== Proteins in small laser-microdissected areas of fixed mouse myocardium [1-296 of 888] ==

Circular areas of 50,000 µm², equivalent to fewer than 30 cells, were cut by laser capture microdissection from formaldehyde-fixed 10 µm sections of mouse heart muscle. Their proteins were digested in a hanging-drop format and measured by label-free data-independent mass spectrometry. The experiment tested how well very small tissue areas can be profiled.

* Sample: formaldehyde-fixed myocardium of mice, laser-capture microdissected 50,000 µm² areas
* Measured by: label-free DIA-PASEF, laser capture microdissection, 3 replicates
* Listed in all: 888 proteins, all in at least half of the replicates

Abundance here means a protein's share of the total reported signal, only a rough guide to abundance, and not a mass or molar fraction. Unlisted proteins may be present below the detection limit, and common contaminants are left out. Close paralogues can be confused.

1. Myh6/Myh7 (Myosin-6)  48000 ppm
2. Acta1/Actc1/Actg2/… (Actin, alpha skeletal muscle)  40000 ppm
3. Atp5f1a (ATP synthase F(1) complex subunit alpha, mitochondrial)  34000 ppm
4. Atp5f1b (ATP synthase F(1) complex catalytic subunit beta, mitochondrial)  25000 ppm
5. Fabp3 (Fatty acid-binding protein, heart)  23000 ppm
6. Myl3 (Myosin light chain 3)  23000 ppm
7. Actbl2/Acta1/Actg1/… (Beta-actin-like protein 2)  17000 ppm
8. Uqcrc2 (Cytochrome b-c1 complex subunit 2, mitochondrial)  16000 ppm
9. Acaa2 (3-ketoacyl-CoA thiolase, mitochondrial)  15000 ppm
10. Mdh2 (Malate dehydrogenase, mitochondrial)  15000 ppm
11. H2bc7/H2bc14/H2bc3/… (Histone H2B type 1-F/J/L)  14000 ppm
12. Actc1/Actg2/Acta2 (Actin, alpha cardiac muscle 1)  14000 ppm
13. H2ac4/H2ac6/H2ac7/… (Histone H2A type 1-B)  13000 ppm
14. Mdh1 (Malate dehydrogenase, cytoplasmic)  11000 ppm
15. Got2 (Aspartate aminotransferase, mitochondrial)  11000 ppm
16. Hba (Hemoglobin subunit alpha)  9900 ppm
17. Hadh (Hydroxyacyl-coenzyme A dehydrogenase, mitochondrial)  9100 ppm
18. Atp5mf (ATP synthase F(0) complex subunit f, mitochondrial)  8800 ppm
19. Mtatp8 (ATP synthase F(0) complex subunit 8)  8400 ppm
20. Myl2 (Myosin regulatory light chain 2, ventricular/cardiac muscle isoform)  8000 ppm
21. Idh2 (Isocitrate dehydrogenase [NADP], mitochondrial)  7400 ppm
22. Ech1 (Delta(3,5)-Delta(2,4)-dienoyl-CoA isomerase, mitochondrial)  7200 ppm
23. Aco2 (Aconitate hydratase, mitochondrial)  7100 ppm
24. Cox6c (Cytochrome c oxidase subunit 6C)  6800 ppm
25. Ckmt2 (Creatine kinase S-type, mitochondrial)  6700 ppm
26. Ndufs3 (NADH dehydrogenase [ubiquinone] iron-sulfur protein 3, mitochondrial)  6500 ppm
27. Atp2a2 (Sarcoplasmic/endoplasmic reticulum calcium ATPase 2)  6500 ppm
28. Actn2 (Alpha-actinin-2)  6300 ppm
29. Gapdh (Glyceraldehyde-3-phosphate dehydrogenase)  6000 ppm
30. Uqcrc1 (Cytochrome b-c1 complex subunit 1, mitochondrial)  6000 ppm
31. Tpm1 (Tropomyosin alpha-1 chain)  5900 ppm
32. Slc25a4 (ADP/ATP translocase 1)  5900 ppm
33. Mtco2 (Cytochrome c oxidase subunit 2)  5900 ppm
34. Cs (Citrate synthase, mitochondrial)  5800 ppm
35. Dlst (Dihydrolipoyllysine-residue succinyltransferase component of 2-oxoglutarate dehydrogenase complex, mitochondrial)  5800 ppm
36. Eci1 (Enoyl-CoA delta isomerase 1, mitochondrial)  5700 ppm
37. Atp5f1c (ATP synthase F(1) complex subunit gamma, mitochondrial)  5700 ppm
38. Cox5a (Cytochrome c oxidase subunit 5A, mitochondrial)  5700 ppm
39. Hadhb (Trifunctional enzyme subunit beta, mitochondrial)  5600 ppm
40. Ndufs1 (NADH-ubiquinone oxidoreductase 75 kDa subunit, mitochondrial)  5600 ppm
41. Pygm (Glycogen phosphorylase, muscle form)  5400 ppm
42. Mybpc3 (Myosin-binding protein C, cardiac-type)  5400 ppm
43. Nnt (NAD(P) transhydrogenase, mitochondrial)  5200 ppm
44. Decr1 (2,4-dienoyl-CoA reductase [(3E)-enoyl-CoA-producing], mitochondrial)  5200 ppm
45. Cycs (Cytochrome c, somatic)  5000 ppm
46. Hbb-b1 (Hemoglobin subunit beta-1)  5000 ppm
47. Etfa (Electron transfer flavoprotein subunit alpha, mitochondrial)  5000 ppm
48. Idh3a (Isocitrate dehydrogenase [NAD] subunit alpha, mitochondrial)  5000 ppm
49. Acadl (Long-chain specific acyl-CoA dehydrogenase, mitochondrial)  4700 ppm
50. Cox4i1 (Cytochrome c oxidase subunit 4 isoform 1, mitochondrial)  4700 ppm
51. Cyc1 (Cytochrome c1, heme protein, mitochondrial)  4700 ppm
52. Ndufa13 (NADH dehydrogenase [ubiquinone] 1 alpha subcomplex subunit 13)  4600 ppm
53. Atp5po (ATP synthase peripheral stalk subunit OSCP, mitochondrial)  4400 ppm
54. Pgam2 (Phosphoglycerate mutase 2)  4200 ppm
55. Srl (Sarcalumenin)  4100 ppm
56. Pdhb (Pyruvate dehydrogenase E1 component subunit beta, mitochondrial)  4100 ppm
57. Ckm (Creatine kinase M-type)  4000 ppm
58. Uqcrfs1 (Cytochrome b-c1 complex subunit Rieske, mitochondrial)  4000 ppm
59. Tnni3 (Troponin I, cardiac muscle)  4000 ppm
60. Prdx3 (Thioredoxin-dependent peroxide reductase, mitochondrial)  3800 ppm
61. Des (Desmin)  3700 ppm
62. Dld (Dihydrolipoyl dehydrogenase, mitochondrial)  3700 ppm
63. Myh3 (Myosin-3)  3600 ppm
64. Pdha1 (Pyruvate dehydrogenase E1 component subunit alpha, somatic form, mitochondrial)  3600 ppm
65. Etfb (Electron transfer flavoprotein subunit beta)  3500 ppm
66. Hspd1 (60 kDa heat shock protein, mitochondrial)  3400 ppm
67. Acadvl (Very long-chain specific acyl-CoA dehydrogenase, mitochondrial)  3400 ppm
68. Ubb/Ubc/Rps27a/… (Polyubiquitin-B)  3200 ppm
69. Alb (Albumin)  3200 ppm
70. Tuba1b/Tuba1a (Tubulin alpha-1B chain)  3200 ppm
71. Acadm (Medium-chain specific acyl-CoA dehydrogenase, mitochondrial)  3000 ppm
72. Atp5pd (ATP synthase peripheral stalk subunit d, mitochondrial)  3000 ppm
73. Hadha (Trifunctional enzyme subunit alpha, mitochondrial)  2900 ppm
74. Actg1/Actb (Actin, cytoplasmic 2)  2800 ppm
75. Slc25a3 (Solute carrier family 25 member 3)  2800 ppm
76. Hspe1 (10 kDa heat shock protein, mitochondrial)  2800 ppm
77. Actb (Actin, cytoplasmic 1)  2800 ppm
78. Tpi1 (Triosephosphate isomerase)  2800 ppm
79. Eno3 (Beta-enolase)  2700 ppm
80. Acat1 (Acetyl-CoA acetyltransferase, mitochondrial)  2600 ppm
81. Ndufv2 (NADH dehydrogenase [ubiquinone] flavoprotein 2, mitochondrial)  2600 ppm
82. Ttn (Titin)  2600 ppm
83. Cox6b1 (Cytochrome c oxidase subunit 6B1)  2600 ppm
84. Got1 (Aspartate aminotransferase, cytoplasmic)  2600 ppm
85. Tubb4b (Tubulin beta-4B chain)  2600 ppm
86. Dlat (Dihydrolipoyllysine-residue acetyltransferase component of pyruvate dehydrogenase complex, mitochondrial)  2600 ppm
87. Sdha (Succinate dehydrogenase [ubiquinone] flavoprotein subunit, mitochondrial)  2600 ppm
88. Tnnc1 (Troponin C, slow skeletal and cardiac muscles)  2600 ppm
89. Aldoa (Fructose-bisphosphate aldolase A)  2500 ppm
90. Ndufb8 (NADH dehydrogenase [ubiquinone] 1 beta subcomplex subunit 8, mitochondrial)  2500 ppm
91. Nipsnap2 (Protein NipSnap homolog 2)  2500 ppm
92. Prdx5 (Peroxiredoxin-5, mitochondrial)  2500 ppm
93. Pln (Phospholamban)  2500 ppm
94. Mb (Myoglobin)  2500 ppm
95. Etfdh (Electron transfer flavoprotein-ubiquinone oxidoreductase, mitochondrial)  2400 ppm
96. Tnnt2 (Troponin T, cardiac muscle)  2400 ppm
97. Ogdh (2-oxoglutarate dehydrogenase complex component E1)  2300 ppm
98. Pkm (Pyruvate kinase PKM)  2300 ppm
99. Atp5pb (ATP synthase peripheral stalk subunit b, mitochondrial)  2300 ppm
100. Ndufb10 (NADH dehydrogenase [ubiquinone] 1 beta subcomplex subunit 10)  2300 ppm
101. Acads (Short-chain specific acyl-CoA dehydrogenase, mitochondrial)  2200 ppm
102. Fh (Fumarate hydratase, mitochondrial)  2200 ppm
103. Sdhb (Succinate dehydrogenase [ubiquinone] iron-sulfur subunit, mitochondrial)  2200 ppm
104. Ndufa10 (NADH dehydrogenase [ubiquinone] 1 alpha subcomplex subunit 10, mitochondrial)  2200 ppm
105. Ldhb (L-lactate dehydrogenase B chain)  2200 ppm
106. Uqcrh (Cytochrome b-c1 complex subunit 6, mitochondrial)  2200 ppm
107. H4c1 (Histone H4)  2100 ppm
108. Ndufa4 (Cytochrome c oxidase subunit NDUFA4)  2100 ppm
109. Ndufa6 (NADH dehydrogenase [ubiquinone] 1 alpha subcomplex subunit 6)  2100 ppm
110. Lamc1 (Laminin subunit gamma-1)  2000 ppm
111. Atp5f1e (ATP synthase F(1) complex subunit epsilon, mitochondrial)  2000 ppm
112. Fabp4 (Fatty acid-binding protein, adipocyte)  2000 ppm
113. Ndufs7 (NADH dehydrogenase [ubiquinone] iron-sulfur protein 7, mitochondrial)  1900 ppm
114. Eef1a2/Eef1a1 (Elongation factor 1-alpha 2)  1800 ppm
115. Ak1 (Adenylate kinase isoenzyme 1)  1800 ppm
116. Slc25a11 (Mitochondrial 2-oxoglutarate/malate carrier protein)  1800 ppm
117. Atp5me (ATP synthase F(0) complex subunit e, mitochondrial)  1700 ppm
118. Cpt2 (Carnitine O-palmitoyltransferase 2, mitochondrial)  1700 ppm
119. Cox7a1 (Cytochrome c oxidase subunit 7A1, mitochondrial)  1700 ppm
120. H3-5/H3c1/H3c2/… (Histone H3.3C)  1700 ppm
121. Uqcrb (Cytochrome b-c1 complex subunit 7)  1600 ppm
122. Rab21 (Ras-related protein Rab-21)  1600 ppm
123. Ldb3 (LIM domain-binding protein 3)  1600 ppm
124. Ndufv1 (NADH dehydrogenase [ubiquinone] flavoprotein 1, mitochondrial)  1600 ppm
125. Slc25a12 (Electrogenic aspartate/glutamate antiporter SLC25A12, mitochondrial)  1600 ppm
126. Tufm (Elongation factor Tu, mitochondrial)  1500 ppm
127. Myoz2 (Myozenin-2)  1500 ppm
128. Acsl1 (Long-chain-fatty-acid--CoA ligase 1)  1500 ppm
129. Actn4/Actn1 (Alpha-actinin-4)  1500 ppm
130. Sod2 (Superoxide dismutase [Mn], mitochondrial)  1500 ppm
131. Myom1 (Myomesin-1)  1500 ppm
132. Ndufs2 (NADH dehydrogenase [ubiquinone] iron-sulfur protein 2, mitochondrial)  1500 ppm
133. Atp1b1 (Sodium/potassium-transporting ATPase subunit beta-1)  1500 ppm
134. Ndufa2 (NADH dehydrogenase [ubiquinone] 1 alpha subcomplex subunit 2)  1500 ppm
135. Uqcrq (Cytochrome b-c1 complex subunit 8)  1400 ppm
136. Hspa9 (Stress-70 protein, mitochondrial)  1400 ppm
137. Tubb5/Tubb3/Tubb4b/… (Tubulin beta-5 chain)  1400 ppm
138. Aldh6a1 (Methylmalonate-semialdehyde/malonate-semialdehyde dehydrogenase [acylating], mitochondrial)  1400 ppm
139. Hspa8 (Heat shock cognate 71 kDa protein)  1400 ppm
140. Ldha (L-lactate dehydrogenase A chain)  1400 ppm
141. Crat (Carnitine O-acetyltransferase)  1400 ppm
142. Pgk1 (Phosphoglycerate kinase 1)  1400 ppm
143. Bcat2 (Branched-chain-amino-acid aminotransferase, mitochondrial)  1400 ppm
144. Echs1 (Enoyl-CoA hydratase, mitochondrial)  1400 ppm
145. Acot13 (Acyl-coenzyme A thioesterase 13)  1300 ppm
146. Ndufb7 (NADH dehydrogenase [ubiquinone] 1 beta subcomplex subunit 7)  1300 ppm
147. Vdac2 (Non-selective voltage-gated ion channel VDAC2)  1300 ppm
148. Gstm1 (Glutathione S-transferase Mu 1)  1300 ppm
149. Ndufa8 (NADH dehydrogenase [ubiquinone] 1 alpha subcomplex subunit 8)  1300 ppm
150. Tuba4a (Tubulin alpha-4A chain)  1300 ppm
151. Aldh2 (Aldehyde dehydrogenase, mitochondrial)  1300 ppm
152. Qdpr (Dihydropteridine reductase)  1200 ppm
153. Eif4a2/Eif4a1 (Eukaryotic initiation factor 4A-II)  1200 ppm
154. Cox5b (Cytochrome c oxidase subunit 5B, mitochondrial)  1200 ppm
155. Ndufb6 (NADH dehydrogenase [ubiquinone] 1 beta subcomplex subunit 6)  1200 ppm
156. Atp5mk (ATP synthase F(0) complex subunit k, mitochondrial)  1200 ppm
157. Ivd (Isovaleryl-CoA dehydrogenase, mitochondrial)  1200 ppm
158. Slc25a5 (ADP/ATP translocase 2)  1200 ppm
159. Oxct1 (Succinyl-CoA:3-ketoacid coenzyme A transferase 1, mitochondrial)  1200 ppm
160. Cfl1 (Cofilin-1)  1200 ppm
161. Pygb (Glycogen phosphorylase, brain form)  1200 ppm
162. Myh7 (Myosin-7)  1200 ppm
163. Ctsd (Cathepsin D)  1200 ppm
164. Cryab (Alpha-crystallin B chain)  1200 ppm
165. Sucla2 (Succinate--CoA ligase [ADP-forming] subunit beta, mitochondrial)  1200 ppm
166. Vdac3 (Non-selective voltage-gated ion channel VDAC3)  1100 ppm
167. Atp5f1d (ATP synthase F(1) complex subunit delta, mitochondrial)  1100 ppm
168. Immt (MICOS complex subunit Mic60)  1100 ppm
169. Crip2 (Cysteine-rich protein 2)  1100 ppm
170. Sptan1 (Spectrin alpha chain, non-erythrocytic 1)  1100 ppm
171. Ndufa9 (NADH dehydrogenase [ubiquinone] 1 alpha subcomplex subunit 9, mitochondrial)  1100 ppm
172. Ndufa7 (NADH dehydrogenase [ubiquinone] 1 alpha subcomplex subunit 7)  1100 ppm
173. Ndufa12 (NADH dehydrogenase [ubiquinone] 1 alpha subcomplex subunit 12)  1100 ppm
174. Casq2 (Calsequestrin-2)  1000 ppm
175. Acot2/Acot1 (Acyl-coenzyme A thioesterase 2, mitochondrial)  1000 ppm
176. Bdh1 (D-beta-hydroxybutyrate dehydrogenase, mitochondrial)  1000 ppm
177. Prdx2 (Peroxiredoxin-2)  1000 ppm
178. Serpina1b/Serpina1a/Serpina1c/… (Alpha-1-antitrypsin 1-2)  1000 ppm
179. Tpm3 (Tropomyosin alpha-3 chain)  990 ppm
180. Ndufb9 (NADH dehydrogenase [ubiquinone] 1 beta subcomplex subunit 9)  970 ppm
181. Ndufb5 (NADH dehydrogenase [ubiquinone] 1 beta subcomplex subunit 5, mitochondrial)  970 ppm
182. Prdx1 (Peroxiredoxin-1)  950 ppm
183. Akr1b1 (Aldo-keto reductase family 1 member B1)  940 ppm
184. Pebp1 (Phosphatidylethanolamine-binding protein 1)  940 ppm
185. Hspb1 (Heat shock protein beta-1)  930 ppm
186. Suclg1 (Succinate--CoA ligase [ADP/GDP-forming] subunit alpha, mitochondrial)  910 ppm
187. Gatd3 (Glutamine amidotransferase-like class 1 domain-containing protein 3, mitochondrial)  910 ppm
188. Nme2/Nme1 (Nucleoside diphosphate kinase B)  890 ppm
189. Phb1 (Prohibitin 1)  890 ppm
190. Cpt1b (Carnitine O-palmitoyltransferase 1, muscle isoform)  870 ppm
191. Gpi (Glucose-6-phosphate isomerase)  870 ppm
192. Ndufb4 (NADH dehydrogenase [ubiquinone] 1 beta subcomplex subunit 4)  860 ppm
193. Rpl27a (Large ribosomal subunit protein uL15)  850 ppm
194. Ndufs5 (NADH dehydrogenase [ubiquinone] iron-sulfur protein 5)  830 ppm
195. Vdac1 (Non-selective voltage-gated ion channel VDAC1)  830 ppm
196. Hspb6 (Heat shock protein beta-6)  830 ppm
197. Anxa2 (Annexin A2)  820 ppm
198. Anxa6 (Annexin A6)  820 ppm
199. Nid1 (Nidogen-1)  810 ppm
200. Pfkm (ATP-dependent 6-phosphofructokinase, muscle type)  800 ppm
201. Mccc2 (Methylcrotonoyl-CoA carboxylase beta chain, mitochondrial)  790 ppm
202. Ppia (Peptidyl-prolyl cis-trans isomerase A)  790 ppm
203. Pdlim5 (PDZ and LIM domain protein 5)  770 ppm
204. Selenbp1/Selenbp2 (Methanethiol oxidase)  770 ppm
205. Hspa5 (Endoplasmic reticulum chaperone BiP)  760 ppm
206. Ndrg2 (Protein NDRG2)  760 ppm
207. Samm50 (Sorting and assembly machinery component 50 homolog)  750 ppm
208. Ephx2 (Bifunctional epoxide hydrolase 2)  750 ppm
209. Prdx6 (Peroxiredoxin-6)  740 ppm
210. Col4a2 (Collagen alpha-2(IV) chain)  730 ppm
211. Idh3g (Isocitrate dehydrogenase [NAD] subunit gamma 1, mitochondrial)  720 ppm
212. Chchd3 (MICOS complex subunit Mic19)  720 ppm
213. Vcp (Transitional endoplasmic reticulum ATPase)  710 ppm
214. Rpl7 (Large ribosomal subunit protein uL30)  710 ppm
215. Pcca (Propionyl-CoA carboxylase alpha chain, mitochondrial)  700 ppm
216. Phb2 (Prohibitin-2)  700 ppm
217. Vim (Vimentin)  700 ppm
218. Ndufs4 (NADH dehydrogenase [ubiquinone] iron-sulfur protein 4, mitochondrial)  680 ppm
219. Ywhag (14-3-3 protein gamma)  670 ppm
220. Tf (Serotransferrin)  660 ppm
221. Lgals1 (Galectin-1)  640 ppm
222. Hsp90aa1 (Heat shock protein HSP 90-alpha)  640 ppm
223. Vwa8 (von Willebrand factor A domain-containing protein 8)  630 ppm
224. Rps4x (Small ribosomal subunit protein eS4)  630 ppm
225. Eno1 (Alpha-enolase)  630 ppm
226. Cd36 (Platelet glycoprotein 4)  630 ppm
227. Aldh4a1 (Delta-1-pyrroline-5-carboxylate dehydrogenase, mitochondrial)  630 ppm
228. Csrp3 (Cysteine and glycine-rich protein 3)  620 ppm
229. Atp5pf (ATP synthase peripheral stalk subunit F6, mitochondrial)  620 ppm
230. Ndufb11 (NADH dehydrogenase [ubiquinone] 1 beta subcomplex subunit 11, mitochondrial)  620 ppm
231. Rpl4 (Large ribosomal subunit protein uL4)  610 ppm
232. Rpsa (Small ribosomal subunit protein uS2)  610 ppm
233. Pgm1 (Phosphoglucomutase-1)  590 ppm
234. Hsp90ab1 (Heat shock protein HSP 90-beta)  590 ppm
235. Cfl2 (Cofilin-2)  590 ppm
236. Fth1 (Ferritin heavy chain)  590 ppm
237. Ndufa5 (NADH dehydrogenase [ubiquinone] 1 alpha subcomplex subunit 5)  590 ppm
238. Ndufc2 (NADH dehydrogenase [ubiquinone] 1 subunit C2)  590 ppm
239. Lama2 (Laminin subunit alpha-2)  580 ppm
240. H1-0 (Histone H1.0)  570 ppm
241. C1qbp (Complement component 1 Q subcomponent-binding protein, mitochondrial)  570 ppm
242. Coq8a (Atypical kinase COQ8A, mitochondrial)  570 ppm
243. Ywhae (14-3-3 protein epsilon)  560 ppm
244. Fahd2a (Oxaloacetate tautomerase Fahd2a, mitochondrial)  560 ppm
245. Spr (Sepiapterin reductase)  550 ppm
246. Acss1 (Acetyl-coenzyme A synthetase 2-like, mitochondrial)  550 ppm
247. Myh11 (Myosin-11)  550 ppm
248. Tagln (Transgelin)  540 ppm
249. Pfn1 (Profilin-1)  540 ppm
250. Rps8 (Small ribosomal subunit protein eS8)  540 ppm
251. Ndufa1 (NADH dehydrogenase [ubiquinone] 1 alpha subcomplex subunit 1)  540 ppm
252. Park7 (Parkinson disease protein 7 homolog)  530 ppm
253. Ugp2 (UTP--glucose-1-phosphate uridylyltransferase)  530 ppm
254. Vcl (Vinculin)  530 ppm
255. Clybl (Citramalyl-CoA lyase, mitochondrial)  520 ppm
256. Ckb (Creatine kinase B-type)  520 ppm
257. Eef1g (Elongation factor 1-gamma)  520 ppm
258. Col6a1 (Collagen alpha-1(VI) chain)  510 ppm
259. Plec (Plectin)  510 ppm
260. Atp1a1 (Sodium/potassium-transporting ATPase subunit alpha-1)  510 ppm
261. Mccc1 (Methylcrotonoyl-CoA carboxylase subunit alpha, mitochondrial)  500 ppm
262. Auh (Methylglutaconyl-CoA hydratase, mitochondrial)  490 ppm
263. Dstn (Destrin)  490 ppm
264. Pccb (Propionyl-CoA carboxylase beta chain, mitochondrial)  490 ppm
265. Dsp (Desmoplakin)  490 ppm
266. Rpl6 (Large ribosomal subunit protein eL6)  490 ppm
267. Cbr4 (3-oxoacyl-[acyl-carrier-protein] reductase)  490 ppm
268. Ndufb3 (NADH dehydrogenase [ubiquinone] 1 beta subcomplex subunit 3)  480 ppm
269. Tcap (Telethonin)  480 ppm
270. Mtfp1 (Mitochondrial fission process protein 1)  480 ppm
271. Mtch2 (Mitochondrial carrier homolog 2)  480 ppm
272. Slc25a13 (Electrogenic aspartate/glutamate antiporter SLC25A13, mitochondrial)  470 ppm
273. Rpl18 (Large ribosomal subunit protein eL18)  470 ppm
274. Snta1 (Alpha-1-syntrophin)  470 ppm
275. Coq9 (Ubiquinone biosynthesis protein COQ9, mitochondrial)  470 ppm
276. Fhl2 (Four and a half LIM domains protein 2)  470 ppm
277. Acad9 (Complex I assembly factor ACAD9, mitochondrial)  470 ppm
278. Hspg2 (Basement membrane-specific heparan sulfate proteoglycan core protein)  460 ppm
279. Uba1 (Ubiquitin-like modifier-activating enzyme 1)  460 ppm
280. Ndufs6 (NADH dehydrogenase [ubiquinone] iron-sulfur protein 6, mitochondrial)  460 ppm
281. Gstp1 (Glutathione S-transferase P 1)  460 ppm
282. Tmod1 (Tropomodulin-1)  450 ppm
283. Scp2 (Sterol carrier protein 2)  450 ppm
284. Glud1 (Glutamate dehydrogenase 1, mitochondrial)  450 ppm
285. Trim72 (Tripartite motif-containing protein 72)  450 ppm
286. Rpl23a (Large ribosomal subunit protein uL23)  450 ppm
287. Aifm1 (Apoptosis-inducing factor 1, mitochondrial)  440 ppm
288. Tgm2 (Protein-glutamine gamma-glutamyltransferase 2)  440 ppm
289. Jup (Junction plakoglobin)  440 ppm
290. Apoo (MICOS complex subunit Mic26)  430 ppm
291. Col6a2 (Collagen alpha-2(VI) chain)  430 ppm
292. Hibadh (3-hydroxyisobutyrate dehydrogenase, mitochondrial)  420 ppm
293. Sod1 (Superoxide dismutase [Cu-Zn])  410 ppm
294. Atp5mg (ATP synthase F(0) complex subunit g, mitochondrial)  410 ppm
295. Cdh13 (Cadherin-13)  410 ppm
296. Rps9 (Small ribosomal subunit protein uS4)  410 ppm

The most abundant proteins are those expected of cardiomyocytes: cardiac myosin heavy chain, actins, myosin light chains 2 and 3, and heart fatty acid-binding protein. Mitochondrial enzymes of oxidative phosphorylation, the citric acid cycle and fatty acid beta-oxidation fill much of the top of the list, in keeping with the heart's reliance on fat oxidation. Hemoglobin reflects blood retained in the tissue.